mt-atp8, ATP synthase F(0) complex subunit 8 in Danio rerio

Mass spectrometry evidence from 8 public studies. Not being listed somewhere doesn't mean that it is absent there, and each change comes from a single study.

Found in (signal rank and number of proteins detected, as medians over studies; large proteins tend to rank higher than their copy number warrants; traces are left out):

retina [#200 of 1300 (1 study)]
endothelial cells [#320 of 2000 (1 study)]
heart [#280 of 1200 (1 study)]
liver [#290 of 700 (1 study)]
ventricle [#1100 of 5000 (1 study)]
atrium [#1200 of 5300 (1 study)]
brain [#490 of 800 (1 study)]
sperm [#2900 of 4700 (1 study)]
larval trunk [#3900 of 5700 (1 study)]